Title: Tmed11 (Transmembrane emp24 domain-containing protein 11), Mus musculus

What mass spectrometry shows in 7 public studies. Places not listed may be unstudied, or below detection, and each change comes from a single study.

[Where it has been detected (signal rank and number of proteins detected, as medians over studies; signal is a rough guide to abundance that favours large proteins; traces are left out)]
• pancreas | #260 of 4800 (4 studies, 170 to 460)
• pancreatic islets | #1500 of 5600 (2 studies, 840 to 2200)
• liver | #4800 of 11000 (1 study)

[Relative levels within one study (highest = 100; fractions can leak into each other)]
• liver 100, brain 28, kidney 18

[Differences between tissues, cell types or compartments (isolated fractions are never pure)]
• Mus musculus; liver vs brain: 3.5× higher (n=2)